**OsJ_08102 (histidinol-phosphate transaminase), Oryza sativa [Q6YV10]**

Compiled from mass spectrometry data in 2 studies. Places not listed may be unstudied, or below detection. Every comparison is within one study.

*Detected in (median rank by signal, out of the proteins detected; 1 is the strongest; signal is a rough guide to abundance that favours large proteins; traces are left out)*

  seed — no. 670 of 6000 (1 study)
  leaf — no. 1400 of 9100 (2 studies, 1200 to 1700)

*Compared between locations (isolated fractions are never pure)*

  Oryza sativa | seed vs leaf | 2.4× higher (n=3)